ATP-dependent 6-phosphofructokinase (PFKL), Canis lupus

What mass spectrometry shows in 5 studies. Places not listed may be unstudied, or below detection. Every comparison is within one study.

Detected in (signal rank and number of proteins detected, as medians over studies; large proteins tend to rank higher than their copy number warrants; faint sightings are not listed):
* mammary tumor | #270 of 2000 (1 study)
* endothelial colony-forming cells | #1100 of 7200 (1 study)
* MDCK cells (Canis lupus familiaris with Influenza A virus) | #520 of 1300 (1 study)
* SI-6 cells (Canis lupus familiaris with Influenza A virus) | #520 of 1300 (1 study)

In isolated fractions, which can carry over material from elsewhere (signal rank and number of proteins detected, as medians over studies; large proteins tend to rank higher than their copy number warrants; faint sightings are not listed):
* distal colon, mucus | #470 of 3600 (1 study)
* proximal colon, mucus | #530 of 3200 (1 study)
* dog uterine stromal cells, extracellular vesicles | #460 of 2200 (1 study)
* duodenum, mucus | #670 of 3300 (1 study)
* ileum, mucus | #660 of 3100 (1 study)
* jejunum, mucus | #700 of 3500 (1 study)
* cecum, mucus | #760 of 2700 (1 study)